## Chlamydomonas reinhardtii CHLRE_10g441450v5 – (1 of 1) K14786 - protein KRI1 (KRI1)

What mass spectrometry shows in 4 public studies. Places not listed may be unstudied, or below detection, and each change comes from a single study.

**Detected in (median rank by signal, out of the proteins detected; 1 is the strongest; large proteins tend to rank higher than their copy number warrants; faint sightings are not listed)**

- cultured cells [#2300 of 7100 (3 studies, 2300 to 3600)]

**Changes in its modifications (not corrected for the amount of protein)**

- S229 phosphorylation (CHLRE_10g441450v5): high light for 24 h vs normal light — Chlamydomonas reinhardtii cells grown photoautotrophically in TP medium (strains CC-124, CC-125 and CC-4375 IFT46::YFP) — 2-fold lower (n=12)
- S521 phosphorylation (CHLRE_10g441450v5): high light for 24 h vs normal light — Chlamydomonas reinhardtii cells grown photoautotrophically in TP medium (strains CC-124, CC-125 and CC-4375 IFT46::YFP) — 2.9-fold lower (n=12)